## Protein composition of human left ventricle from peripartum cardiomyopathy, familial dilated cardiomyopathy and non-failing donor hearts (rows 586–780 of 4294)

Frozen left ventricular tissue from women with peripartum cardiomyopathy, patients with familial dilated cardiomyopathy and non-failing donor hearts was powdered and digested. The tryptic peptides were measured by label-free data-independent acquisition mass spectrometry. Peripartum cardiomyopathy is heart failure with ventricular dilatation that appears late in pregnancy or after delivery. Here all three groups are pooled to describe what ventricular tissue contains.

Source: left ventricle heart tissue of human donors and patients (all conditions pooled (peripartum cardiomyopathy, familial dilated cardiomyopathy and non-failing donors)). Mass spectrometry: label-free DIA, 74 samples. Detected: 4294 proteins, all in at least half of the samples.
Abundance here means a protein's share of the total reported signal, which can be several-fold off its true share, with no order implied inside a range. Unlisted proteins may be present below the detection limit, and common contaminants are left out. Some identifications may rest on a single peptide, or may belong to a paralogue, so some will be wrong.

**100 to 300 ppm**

  A2M
  AAMDC
  ACO1
  ADSS1
  ALDH5A1
  ANK2/AFG3L2
  ANP32A/ANP32B
  ANXA11
  ARF5
  ATP1A2
  CES2
  CFB
  CLIC4
  CMPK1
  CNDP2
  COL15A1
  COL4A2
  CRIP1
  DMD
  DSP
  ENO2/ENO3
  EPDR1
  ERP29
  FXYD1
  GCDH
  GDI1/GDI2
  GLRX5
  GPD1/GPD1L
  GPNMB
  GYS1
  H2BC17/H2BC20P/H2BC19P
  HLA-B/HLA-H/HLA-A/…
  HSBP1
  IARS2
  IGKV3-20
  IGKV3D-11/IGKV3-11
  IGLL1
  ITGA7
  KNG1
  LCP1/PLS3
  LDHD
  LETM1
  LRPPRC
  MCCC2
  MCEE
  MSRB2
  MT-ND1
  MYL7
  NAMPT
  NDUFA3
  NES
  NEXN
  NOL3
  OR6N2
  PAFAH1B2
  PCCA
  PDIA6
  PLEC
  PSME1
  PTGES2
  REEP5
  RHOC/RHOA
  RPL6
  RPS28
  SGCG
  SH3BGRL3
  SKP1
  SOD3
  TINAGL1
  UNC45B

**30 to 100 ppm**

  ABHD10
  ACADSB
  ACP1
  ACYP2
  ADPRH/ADPRHL1
  AGL
  AHCY
  AKR7A2
  ANXA3
  ARF1
  ARHGAP1
  ASPN
  AUH
  AZU1
  B2M
  BCKDHA
  C4A/C4B
  C9
  CA2
  CALU
  CAMK2B/CAMK2G/CAMK2D/…
  CAMK2D
  CAPNS1
  CBR3/CBR1
  CCT3
  CCT5
  CDC42
  CLEC3B
  CMC1
  CNN1
  COA6
  COQ3
  CPT2
  CTNNA1
  CYB5A
  DCTN2
  DCXR
  DDAH2
  DNAAF1
  DPYSL3/DPYSL2
  DYNC1H1
  DYNLRB1
  ECHDC2
  EIF4A1/EIF4A2
  EIF4A3/EIF4A1/EIF4A2
  FAHD1
  FBLN5
  FIS1
  FN1
  GANAB
  GDI2
  GLOD4
  GNA13
  GSR
  GSTM1/GSTM2/GSTM4
  HIBCH
  HMGN2
  HNRNPR/SYNCRIP
  HRG
  IDH3G
  IGHG3
  IGHV3-74/IGHV3-33
  IGKV2D-29/IGKV2-40/IGKV2-29/…
  ISOC2
  IVD
  KPNB1
  LAMP2
  LANCL1
  LAP3
  LIMCH1
  LONP1
  MICOS10
  MTX2
  NACA
  NCL
  NDUFB5
  NIBAN1
  NIPSNAP3B
  NME2
  NPEPPS
  NPM1
  OCIAD1
  PALLD
  PCCB
  PDCD5
  PFKP
  PGRMC2
  POSTN
  PPA2
  PPIB
  PPP1CC/PPP1CA/PPP1CB
  PPT1
  PSMC1
  PTGDS
  PTGR2
  RAB7A
  RAC1
  RAD23B
  RAP1B/RAP1A
  RBP4
  RHOA
  RIDA
  RPL31
  RPS18
  RPS3A
  RPSA
  S100A9
  SAR1A/SAR1B
  SCCPDH
  SGCD
  SLIRP
  SNTA1/SNTB2/SNTB1
  SRI
  SSBP1
  TGFBI
  TLN1
  TPP1
  TPT1
  TUBB2A/TUBB6/TUBB2B
  TUBB3/TUBB6
  TXN2
  TXNDC17
  TXNL1
  UFM1
  UQCC2